== 2'-Deoxyadenosine ==

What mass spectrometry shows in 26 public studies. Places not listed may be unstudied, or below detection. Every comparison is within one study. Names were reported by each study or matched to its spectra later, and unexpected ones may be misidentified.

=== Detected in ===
- feces (Homo sapiens) — 3 studies
- breast cancer cell lines (Homo sapiens) — 2 studies
- kidney cancer cell lines (Homo sapiens) — 2 studies
- liver cancer cell lines (Homo sapiens) — 2 studies
- prostate cancer cell lines (Homo sapiens) — 2 studies
- feces (Mus musculus) — 2 studies
- edible part (Allium cepa) — 1 study
- edible part (Allium sativum) — 1 study
- cultured cells (Bacillus subtilis) — 1 study
- autonomic ganglia cancer cell lines (Homo sapiens) — 1 study
- biliary tract cancer cell lines (Homo sapiens) — 1 study
- bone cancer cell lines (Homo sapiens) — 1 study
- central nervous system cancer cell lines (Homo sapiens) — 1 study
- endometrium cancer cell lines (Homo sapiens) — 1 study
- haematopoietic and lymphoid cancer cell lines (Homo sapiens) — 1 study
- large intestine cancer cell lines (Homo sapiens) — 1 study
- lung cancer cell lines (Homo sapiens) — 1 study
- esophagus cancer cell lines (Homo sapiens) — 1 study
- ovary cancer cell lines (Homo sapiens) — 1 study
- pancreas cancer cell lines (Homo sapiens) — 1 study
- pleura cancer cell lines (Homo sapiens) — 1 study
- salivary gland cancer cell lines (Homo sapiens) — 1 study
- skin cancer cell lines (Homo sapiens) — 1 study
- soft tissue cancer cell lines (Homo sapiens) — 1 study
- stomach cancer cell lines (Homo sapiens) — 1 study
- thyroid cancer cells (Homo sapiens) — 1 study
- upper aerodigestive tract cancer cell lines (Homo sapiens) — 1 study
- urinary tract cancer cells (Homo sapiens) — 1 study
- pancreas (Homo sapiens) — 1 study
- B-cell lymphoma cell lines (Homo sapiens) — 1 study
- CML cell lines (Homo sapiens) — 1 study
- Ewing sarcoma cell lines (Homo sapiens) — 1 study
- T-cell lymphoma cell lines (Homo sapiens) — 1 study
- bile duct cancer cell lines (Homo sapiens) — 1 study
- chondrosarcoma cell lines (Homo sapiens) — 1 study
- colorectal cancer cell lines (Homo sapiens) — 1 study
- endometrial cancer cell lines (Homo sapiens) — 1 study
- esophageal cancer cell lines (Homo sapiens) — 1 study
- glioma cells (Homo sapiens) — 1 study
- NSCLC cell lines (Homo sapiens) — 1 study
- small cell lung cancer cells (Homo sapiens) — 1 study
- Burkitt lymphoma cell lines (Homo sapiens) — 1 study
- diffuse large B-cell lymphoma cell lines (Homo sapiens) — 1 study
- Hodgkin lymphoma cell lines (Homo sapiens) — 1 study
- medulloblastoma cell lines (Homo sapiens) — 1 study
- melanoma cell lines (Homo sapiens) — 1 study
- mesothelioma cell lines (Homo sapiens) — 1 study
- neuroblastoma cell lines (Homo sapiens) — 1 study
- osteosarcoma cell lines (Homo sapiens) — 1 study
- ovarian cancer cell lines (Homo sapiens) — 1 study
- pancreatic cancer cell lines (Homo sapiens) — 1 study
- left ventricle (Homo sapiens) — 1 study
- xenograft tumor (Homo sapiens with Mus musculus) — 1 study
- cecum (Mus musculus with Escherichia coli) — 1 study
- cecum (Mus musculus) — 1 study
- spleen B cells (Mus musculus) — 1 study
- cecal contents (Mus musculus) — 1 study
- colon mucosa (Mus musculus) — 1 study
- lung tumor-derived cell lines (Mus musculus) — 1 study
- leaf (Oryza sativa) — 1 study
- edible part (Phaseolus vulgaris) — 1 study
- edible part (Solanum lycopersicum) — 1 study
- edible part (Spinacia oleracea) — 1 study
- cultured cells (Streptococcus gordonii) — 1 study
- cultured cells (Streptococcus oralis) — 1 study
- edible part (Zea mays) — 1 study
- feces (microbial community with Homo sapiens) — 1 study

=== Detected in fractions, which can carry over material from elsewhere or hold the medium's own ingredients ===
- cultured cells, culture medium (Veillonella parvula) — 1 study
- reactor water, culture medium (microbial community) — 1 study

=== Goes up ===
- intracellular metabolites of Sinorhizobium meliloti Rm2011 cells grown in M9 minimal medium with sucrose; pSymB deletion vs wild type: 1.9× (n=5)
- intracellular metabolites of Sinorhizobium meliloti Rm2011 cells grown in M9 minimal medium with sucrose; pSymA and pSymB double deletion vs wild type: 2.2× (n=5)
- feces of mice; acute 1% CCl4 (single dose) vs olive oil control: 1.9× (n=6)
- feces of mice; acute 5% CCl4 (single dose) vs olive oil control: 2× (n=6)
- feces of adult male C57BL/6 mice; Altered Schaedler flora colonization vs germ-free: 1.7× (n=6)
- feces of adult male C57BL/6 mice; specific pathogen free microbiota vs germ-free: 23× (n=6)

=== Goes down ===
- human AsPC-1 pancreatic cancer cells; gemcitabine (50 µM, 72 h) vs DMSO: 4.9× (n=5)
- human AsPC-1 pancreatic cancer cells; gemcitabine plus IBMX vs DMSO: 6.1× (n=5)
- human AsPC-1 pancreatic cancer cells; gemcitabine (50 µM, 72 h) vs DMSO, both with 40 µM ATP: 3× (n=5)
- biofilms of Escherichia coli grown for 72 h in CFA medium; 0.15% MgSO4 vs 0.01% MgSO4: 18× (n=5)
- biofilms of Escherichia coli grown for 72 h in CFA medium; 0.25% MgSO4 vs 0.01% MgSO4: 8.3× (n=5)
- Bacillus subtilis mneP mneS mutant cells grown in LB; 0.15 mM MnCl2 vs untreated: 2.6× (n=3)
- Bacillus subtilis yqgC sodA double mutant cells grown in LB; 0.15 mM MnCl2 vs untreated: 2.1× (n=3)
- Bacillus subtilis yqgC sodA double mutant cells grown in LB vs Bacillus subtilis CU1065 cells grown in LB; yqgC sodA mutant vs wild type, both with 0.15 mM MnCl2: 1.8× (n=3)
- Bacillus subtilis CU1065 cells grown in LB; 0.15 mM MnCl2 for 60 min vs untreated, mneP mneS deletion: 2.3× (n=3)
- Bacillus subtilis CU1065 cells grown in LB; 0.15 mM MnCl2 for 60 min vs untreated, yqgC sodA deletion: 2.3× (n=3)
- human stool samples; Crohn's disease vs non-IBD controls: 2.4× (n=56)
- liver of mice; chronic 5% CCl4 vs olive oil control: 2× (n=6)
- liver of mice; chronic 10% CCl4 vs olive oil control: 2.8× (n=6)
- liver of mice; acute 1% CCl4 vs olive oil control: 1.6× (n=6)

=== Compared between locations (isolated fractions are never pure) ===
- Homo sapiens; liver vs pancreas cancer cell lines: 2.4× lower (n=25)